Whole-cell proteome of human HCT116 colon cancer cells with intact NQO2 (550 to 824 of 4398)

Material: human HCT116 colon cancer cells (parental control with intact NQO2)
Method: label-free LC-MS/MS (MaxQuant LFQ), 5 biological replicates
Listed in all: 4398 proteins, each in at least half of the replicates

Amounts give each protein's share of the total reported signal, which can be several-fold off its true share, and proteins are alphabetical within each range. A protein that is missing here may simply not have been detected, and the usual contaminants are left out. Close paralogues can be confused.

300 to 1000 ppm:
Actin-related protein 3 (ACTR3); NADH-cytochrome b5 reductase 3 (CYB5R3); Acyl-CoA-binding protein (DBI); ATP-dependent RNA helicase DDX18 (DDX18); Desmoglein-2 (DSG2); ELAV-like protein 1 (ELAVL1); Ephrin type-A receptor 2 (EPHA2); Eukaryotic peptide chain release factor subunit 1 (ETF1); Electron transfer flavoprotein subunit alpha, mitochondrial (ETFA); rRNA 2'-O-methyltransferase fibrillarin (FBL); Glutamine--fructose-6-phosphate aminotransferase [isomerizing] 1 (GFPT1); Guanine nucleotide-binding protein G(i) subunit alpha-2 (GNAI2); GTP-binding protein 4 (GTPBP4); Vigilin (HDLBP); Heterochromatin protein 1-binding protein 3 (HP1BP3); Microtubule-associated protein RP/EB family member 1 (MAPRE1); Methionine aminopeptidase 2 (METAP2); NAD(P)H dehydrogenase [quinone] 1 (NQO1); RNA cytosine C(5)-methyltransferase NSUN2 (NSUN2); Histone-binding protein RBBP4 (RBBP4); Protein RCC2 (RCC2); Ribosomal protein eL22-like (RPL22L1); Small ribosomal subunit protein eS28 (RPS28); Septin-2 (SEPTIN2); Serpin H1 (SERPINH1); Splicing factor 1 (SF1); Acetyl-coenzyme A transporter 1 (SLC33A1); Small ubiquitin-related modifier 4 (SUMO4/SUMO2/SUMO3); Thymosin beta-10 (TMSB10); E3 ubiquitin-protein ligase UBR4 (UBR4).

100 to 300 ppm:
Apoptotic chromatin condensation inducer in the nucleus (ACIN1); Aconitate hydratase, mitochondrial (ACO2); Cytosolic acyl coenzyme A thioester hydrolase (ACOT7); Alpha-centractin (ACTR1A); Actin-related protein 2 (ACTR2); Double-stranded RNA-specific adenosine deaminase (ADAR); Apoptosis-inducing factor 1, mitochondrial (AIFM1); Aminoacyl tRNA synthase complex-interacting multifunctional protein 1 (AIMP1); Adenylate kinase 2, mitochondrial (AK2); Aldo-keto reductase family 1 member A1 (AKR1A1); CD166 antigen (ALCAM); Alpha-aminoadipic semialdehyde dehydrogenase (ALDH7A1); Acidic leucine-rich nuclear phosphoprotein 32 family member E (ANP32E); Annexin A11 (ANXA11); Annexin A4 (ANXA4); Annexin A7 (ANXA7).
AP-1 complex subunit beta-1 (AP1B1); AP-2 complex subunit alpha-1 (AP2A1); AP-3 complex subunit delta-1 (AP3D1); Acylamino-acid-releasing enzyme (APEH); Adipocyte plasma membrane-associated protein (APMAP); Actin-related protein 2/3 complex subunit 2 (ARPC2); Aspartyl/asparaginyl beta-hydroxylase (ASPH); ATPase family AAA domain-containing protein 3A (ATAD3A); Sodium/potassium-transporting ATPase subunit beta-3 (ATP1B3); ATP synthase F(1) complex subunit gamma, mitochondrial (ATP5F1C); V-type proton ATPase catalytic subunit A (ATP6V1A); Ataxin-2-like protein (ATXN2L); BRCA2 and CDKN1A-interacting protein (BCCIP); Ribosome biogenesis protein BOP1 (BOP1); Ribosome biogenesis protein BRX1 homolog (BRIX1); Calcium/calmodulin-dependent protein kinase type II subunit delta (CAMK2D).
Macrophage-capping protein (CAPG); F-actin-capping protein subunit alpha-2 (CAPZA2); Calpastatin (CAST); Caveolae-associated protein 1 (CAVIN1); CD44 antigen (CD44); Cyclin-dependent kinase 1 (CDK1); Protein CDV3 homolog (CDV3); Cytoskeleton-associated protein 5 (CKAP5); Chloride intracellular channel protein 4 (CLIC4); Clathrin light chain A (CLTA); Clustered mitochondria protein homolog (CLUH); Calponin-3 (CNN3); Coronin-1C (CORO1C); Cytochrome c oxidase subunit 4 isoform 1, mitochondrial (COX4I1); Dolichyl-diphosphooligosaccharide--protein glycosyltransferase 48 kDa subunit (DDOST); ATP-dependent RNA helicase DDX1 (DDX1).
ATP-dependent RNA helicase DDX42 (DDX42); ATP-dependent RNA helicase DHX30 (DHX30); Dihydrolipoyl dehydrogenase, mitochondrial (DLD); DnaJ homolog subfamily A member 2 (DNAJA2); DnaJ homolog subfamily B member 1 (DNAJB1); DnaJ homolog subfamily C member 8 (DNAJC8); Dynamin-1-like protein (DNM1L); Dynamin-2 (DNM2); DNA (cytosine-5)-methyltransferase 1 (DNMT1); Dihydropyrimidinase-related protein 2 (DPYSL2); Enhancer of mRNA-decapping protein 4 (EDC4); Eukaryotic translation initiation factor 1 (EIF1); Eukaryotic translation initiation factor 3 subunit F (EIF3F); Eukaryotic translation initiation factor 3 subunit G (EIF3G); Eukaryotic translation initiation factor 3 subunit I (EIF3I); Eukaryotic translation initiation factor 3 subunit M (EIF3M).
Eukaryotic initiation factor 4A-II (EIF4A2); Eukaryotic translation initiation factor 4 gamma 2 (EIF4G2); Eukaryotic translation initiation factor 5 (EIF5); Emerin (EMD); Enhancer of rudimentary homolog (ERH); ERO1-like protein alpha (ERO1A); Endoplasmic reticulum resident protein 29 (ERP29); Constitutive coactivator of PPAR-gamma-like protein 1 (FAM120A); Phenylalanine--tRNA ligase alpha subunit (FARSA); Phenylalanine--tRNA ligase beta subunit (FARSB); Fumarate hydratase, mitochondrial (FH); Peptidyl-prolyl cis-trans isomerase FKBP1A (FKBP1A); Ferritin heavy chain (FTH1); pre-rRNA 2'-O-ribose RNA methyltransferase FTSJ3 (FTSJ3); Far upstream element-binding protein 3 (FUBP3); UDP-glucose 4-epimerase (GALE).
Guanine deaminase (GDA); Gem-associated protein 5 (GEMIN5); Glyoxalase domain-containing protein 4 (GLOD4); Guanine nucleotide-binding protein-like 3 (GNL3); G-rich sequence factor 1 (GRSF1); Eukaryotic peptide chain release factor GTP-binding subunit ERF3A (GSPT1); General transcription factor II-I (GTF2I); Histone H2A.V (H2AZ2/H2AZ1); Trifunctional enzyme subunit beta, mitochondrial (HADHB); Histidine--tRNA ligase, cytoplasmic (HARS1); Histone deacetylase 1 (HDAC1); HEAT repeat-containing protein 1 (HEATR1); Adenosine 5'-monophosphoramidase HINT1 (HINT1); HLA class I histocompatibility antigen, A alpha chain (HLA-A); Heterogeneous nuclear ribonucleoprotein A0 (HNRNPA0); Heterogeneous nuclear ribonucleoprotein H3 (HNRNPH3).
Heterogeneous nuclear ribonucleoprotein U-like protein 1 (HNRNPUL1); 3-hydroxyacyl-CoA dehydrogenase type-2 (HSD17B10); E3 ubiquitin-protein ligase HUWE1 (HUWE1); Isocitrate dehydrogenase [NADP] cytoplasmic (IDH1); Isocitrate dehydrogenase [NAD] subunit alpha, mitochondrial (IDH3A); Insulin-like growth factor 2 mRNA-binding protein 2 (IGF2BP2); Inositol-3-phosphate synthase 1 (ISYNA1); Inositol 1,4,5-trisphosphate-gated calcium channel ITPR3 (ITPR3); Protein ITPRID2 (ITPRID2); Importin subunit alpha-4 (KPNA3); LIM domain and actin-binding protein 1 (LIMA1); Protein ERGIC-53 (LMAN1); Lipopolysaccharide-responsive and beige-like anchor protein (LRBA); Putative RNA-binding protein Luc7-like 2 (LUC7L2); Cell growth-regulating nucleolar protein (LYAR); Microtubule-actin cross-linking factor 1, isoforms 1/2/3/4/5 (MACF1).
NAD-dependent malic enzyme, mitochondrial (ME2); Large ribosomal subunit protein bL12m (MRPL12); mRNA turnover protein 4 homolog (MRTO4); Cytochrome c oxidase subunit 2 (MT-CO2); Protein LYRIC (MTDH); Myosin-10 (MYH10); Unconventional myosin-VI (MYO6); NADH-ubiquinone oxidoreductase 75 kDa subunit, mitochondrial (NDUFS1); Na(+)/H(+) exchange regulatory cofactor NHE-RF1 (NHERF1); 28S rRNA (cytosine(4447)-C(5))-methyltransferase (NOP2); Nuclear protein localization protein 4 homolog (NPLOC4); Nucleoplasmin-3 (NPM3); Vesicle-fusing ATPase (NSF); NSFL1 cofactor p47 (NSFL1C); NudC domain-containing protein 1 (NUDCD1); ADP-sugar pyrophosphatase (NUDT5).
Nuclear pore complex protein Nup155 (NUP155); Nuclear pore complex protein Nup93 (NUP93); 2-oxoglutarate dehydrogenase complex component E1 (OGDH); Polyadenylate-binding protein 4 (PABPC4); Serine/threonine-protein kinase PAK 2 (PAK2); Protein-L-isoaspartate(D-aspartate) O-methyltransferase (PCMT1); Protein RRP5 homolog (PDCD11); Pyruvate dehydrogenase E1 component subunit beta, mitochondrial (PDHB); PDZ and LIM domain protein 1 (PDLIM1); [Pyruvate dehydrogenase [acetyl-transferring]]-phosphatase 1, mitochondrial (PDP1); ATP-dependent 6-phosphofructokinase, muscle type (PFKM); Serine/threonine-protein phosphatase PGAM5, mitochondrial (PGAM5); Phosphoglucomutase-1 (PGM1); D-3-phosphoglycerate dehydrogenase (PHGDH); 1-phosphatidylinositol 4,5-bisphosphate phosphodiesterase beta-3 (PLCB3); Plastin-3 (PLS3).
Pinin (PNN); Purine nucleoside phosphorylase (PNP); Serine/threonine-protein phosphatase 2A catalytic subunit alpha isoform (PPP2CA); Peroxiredoxin-5, mitochondrial (PRDX5); Prolyl endopeptidase (PREP); cAMP-dependent protein kinase type I-alpha regulatory subunit (PRKAR1A); Protein arginine N-methyltransferase 5 (PRMT5); Protein PRRC2C (PRRC2C); Phosphoserine aminotransferase (PSAT1); Proteasome subunit alpha type-3 (PSMA3); Proteasome subunit beta type-1 (PSMB1); Proteasome subunit beta type-3 (PSMB3); Proteasome subunit beta type-4 (PSMB4); Proteasome subunit beta type-7 (PSMB7); 26S proteasome regulatory subunit 10B (PSMC6); 26S proteasome non-ATPase regulatory subunit 14 (PSMD14).
26S proteasome non-ATPase regulatory subunit 4 (PSMD4); 26S proteasome non-ATPase regulatory subunit 6 (PSMD6); Proteasome activator complex subunit 1 (PSME1); Tyrosine-protein phosphatase non-receptor type 11 (PTPN11); Paxillin (PXN); Pyrroline-5-carboxylate reductase 1, mitochondrial (PYCR1); Ras-related protein Rab-10 (RAB10); Ras-related protein Rab-14 (RAB14); Ras-related protein Rab-5C (RAB5C); Ras-related C3 botulinum toxin substrate 1 (RAC1/RAC3); Ran GTPase-activating protein 1 (RANGAP1); RNA-binding protein 25 (RBM25); RNA-binding protein 8A (RBM8A); Reticulocalbin-1 (RCN1); Reticulocalbin-2 (RCN2); Radixin (RDX).
Rho-related GTP-binding protein RhoC (RHOC); Aminopeptidase B (RNPEP); Replication protein A 70 kDa DNA-binding subunit (RPA1); Large ribosomal subunit protein eL20 (RPL18A); Large ribosomal subunit protein eL34 (RPL34); Large ribosomal subunit protein eL33 (RPL35A); Ribosomal protein eL42-like (RPL36AL/RPL36A); Small ribosomal subunit protein eS10 (RPS10/RPS10P5); Small ribosomal subunit protein uS19 (RPS15); Small ribosomal subunit protein uS8 (RPS15A); Small ribosomal subunit protein eS26 (RPS26/RPS26P11); RNA-splicing ligase RtcB homolog (RTCB); Reticulon-4 (RTN4); Protein S100-A11 (S100A11); SAP domain-containing ribonucleoprotein (SARNP); Protein scribble homolog (SCRIB).
Succinate dehydrogenase [ubiquinone] flavoprotein subunit, mitochondrial (SDHA); Septin-11 (SEPTIN11); Splicing factor 3A subunit 3 (SF3A3); Sideroflexin-1 (SFXN1); Shootin-1 (SHTN1); Solute carrier family 2, facilitated glucose transporter member 1 (SLC2A1); SWI/SNF-related matrix-associated actin-dependent regulator of chromatin subfamily A member 5 (SMARCA5); Structural maintenance of chromosomes protein 1A (SMC1A); Structural maintenance of chromosomes protein 3 (SMC3); U5 small nuclear ribonucleoprotein 40 kDa protein (SNRNP40); U1 small nuclear ribonucleoprotein 70 kDa (SNRNP70); U1 small nuclear ribonucleoprotein A (SNRPA); U2 small nuclear ribonucleoprotein A' (SNRPA1); Small nuclear ribonucleoprotein Sm D3 (SNRPD3); Small nuclear ribonucleoprotein F (SNRPF); Protein SON (SON).
Sorbitol dehydrogenase (SORD); Signal recognition particle 14 kDa protein (SRP14); Signal recognition particle subunit SRP68 (SRP68); Signal recognition particle subunit SRP72 (SRP72); Serine/arginine-rich splicing factor 6 (SRSF6); Serine/arginine-rich splicing factor 7 (SRSF7); Single-stranded DNA-binding protein, mitochondrial (SSBP1); Cohesin subunit SA-2 (STAG2); Serine-threonine kinase receptor-associated protein (STRAP); Activated RNA polymerase II transcriptional coactivator p15 (SUB1); Transgelin-2 (TAGLN2); Tubulin-specific chaperone A (TBCA); Ribosome quality control complex subunit TCF25 (TCF25); Tight junction protein 1 (TJP1); Mitochondrial import receptor subunit TOM40 homolog (TOMM40); Mitochondrial import receptor subunit TOM70 (TOMM70).
DNA topoisomerase 2-alpha (TOP2A); Tumor protein D54 (TPD52L2); Tropomyosin beta chain (TPM2); Tropomyosin alpha-4 chain (TPM4); E3 ubiquitin/ISG15 ligase TRIM25 (TRIM25); Tubulin--tyrosine ligase-like protein 12 (TTLL12); Tubulin beta-3 chain (TUBB3); Splicing factor U2AF 35 kDa subunit (U2AF1); U2 snRNP-associated SURP motif-containing protein (U2SURP); Ubiquitin-associated protein 2-like (UBAP2L); SUMO-conjugating enzyme UBC9 (UBE2I); Ubiquitin-conjugating enzyme E2 K (UBE2K); Ubiquitin-conjugating enzyme E2 variant 2 (UBE2V2); UDP-glucose:glycoprotein glucosyltransferase 1 (UGGT1); Ubiquitin carboxyl-terminal hydrolase 14 (USP14); Vasodilator-stimulated phosphoprotein (VASP).
Synaptic vesicle membrane protein VAT-1 homolog (VAT1); Non-selective voltage-gated ion channel VDAC3 (VDAC3); Tryptophan--tRNA ligase, cytoplasmic (WARS1); Ribosome biogenesis protein WDR12 (WDR12); 5'-3' exoribonuclease 2 (XRN2).